**Beta-taxilin (TXLNB) in Homo sapiens**

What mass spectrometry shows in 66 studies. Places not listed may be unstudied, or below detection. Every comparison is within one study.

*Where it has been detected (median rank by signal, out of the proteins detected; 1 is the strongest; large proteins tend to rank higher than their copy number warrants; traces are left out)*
* soleus muscle — #680 of 4700 (2 studies, 530 to 840)
* right atrium — #910 of 5200 (2 studies, 710 to 1100)
* skeletal muscle fibers — #690 of 2200 (7 studies, 420 to 1200)
* type 1 skeletal muscle fibers — #680 of 1900 (1 study)
* type 2 skeletal muscle fibers — #690 of 1900 (1 study)
* left atrium — #1200 of 5300 (1 study)
* interventricular septum — #1300 of 5400 (1 study)
* skeletal muscle — #810 of 2200 (15 studies, middle half 600 to 970)
* left ventricle — #1400 of 5000 (5 studies, 1100 to 1600)
* cardiac organoids — #1500 of 5200 (2 studies, 1000 to 1900)
* left atrial appendage — #1000 of 2200 (1 study)
* muscle-tendon tissue — #1300 of 3000 (1 study)
* heart left ventricle — #1300 of 3100 (5 studies, 880 to 1500)
* left ventricle myocardium — #1300 of 2700 (1 study)
* right ventricle myocardium — #1300 of 2600 (1 study)
* heart — #1500 of 3500 (4 studies, 1000 to 2200)
* right atrial appendage — #1700 of 3900 (1 study)
* cardiac microtissues — #1500 of 2800 (1 study)
* myocardium — #1600 of 2800 (1 study)
* fibroblasts — #2300 of 4700 (2 studies, 2200 to 2400)
* iPSC-derived cardiomyocytes — #2900 of 6300 (4 studies, 1100 to 7600)
* stem cell-derived cardiomyocyte aggregates — #2600 of 4000 (1 study)
* THP-1 macrophages — #3800 of 7100 (1 study)
* THP-1 macrophages (Homo sapiens with Vaccinia virus) — #3900 of 7200 (1 study)
* midbrain organoids — #4200 of 6300 (1 study)
* OCI-Ly1 cells — #4800 of 7900 (1 study)
* pericytes — #4400 of 6500 (1 study)
* 293T cells (Homo sapiens with Severe acute respiratory syndrome coronavirus 2) — #5100 of 7600 (1 study)
* Huh7 cells — #5100 of 7600 (1 study)
* Huh7 cells (Homo sapiens with Severe acute respiratory syndrome coronavirus 2) — #5300 of 7600 (1 study)

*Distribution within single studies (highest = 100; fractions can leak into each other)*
* MN-60 cells 100, REH cells 89, HAL-01 cells 86, Kasumi-2 cells 72, down to KARPAS-45 cells 18

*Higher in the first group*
* human iPSC-derived cardiomyocytes; day 60 vs day 5 of maturation, wild type: 9.8-fold (n=3)
* human iPSC-derived cardiomyocytes; day 60 vs day 5 of maturation, cTnC D65A mutant: 32-fold (n=3)
* immortalized human KM155C25 skeletal muscle satellite cells; differentiation day 1 (24 h) vs proliferating myoblasts (day -1): 1.4-fold (n=3)
* immortalized human KM155C25 skeletal muscle satellite cells; differentiation day 2 (48 h) vs proliferating myoblasts (day -1): 2.1-fold (n=3)
* immortalized human KM155C25 skeletal muscle satellite cells; differentiation day 3 (72 h) vs proliferating myoblasts (day -1): 3.6-fold (n=3)
* immortalized human KM155C25 skeletal muscle satellite cells; differentiation day 4 (96 h) vs proliferating myoblasts (day -1): 4.7-fold (n=3)
* primary human myotubes differentiated in culture from skeletal muscle myoblasts in serum-free medium; IGF1 supplementation vs none, day 5 of differentiation: 2.5-fold (n=4)
* primary human myotubes differentiated in culture from skeletal muscle myoblasts in serum-free medium; IGF1 supplementation vs none, day 7 of differentiation: 2.5-fold (n=4)
* primary human myotubes differentiated in culture from skeletal muscle myoblasts in serum-free medium; IGF1 supplementation vs none, day 8 of differentiation: 2.7-fold (n=4)
* primary human myotubes differentiated in culture from skeletal muscle myoblasts in serum-free medium; IGF1 supplementation vs none, day 9 of differentiation: 3.1-fold (n=4); this study has 3 more such comparisons
* full-thickness skin biopsies from leg wounds of healthy older adults; 2 days after wounding vs 1 day after wounding: 2.4-fold (n=14)
* human SW620 colorectal adenocarcinoma cells vs human SW480 colorectal adenocarcinoma cells; SW620 vs SW480 cells: 1.6-fold (n=3)
* human U251 glioblastoma cells under continuous temozolomide treatment; temozolomide for 10 days vs untreated: 2-fold (n=5)

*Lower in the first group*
* human pluripotent stem cell-derived cardiac organoids (DM-matured) with corrected DSP gene; INCB054329 vs vehicle in DSP-corrected organoids: 1.8-fold (n=4)

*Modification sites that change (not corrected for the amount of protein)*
* K298 ubiquitylation (GlyGly on lysine) (Q8N3L3): left atrial appendage tissue of patients undergoing cardiac valve surgery; atrial fibrillation vs sinus rhythm: 2.5-fold lower (n=3)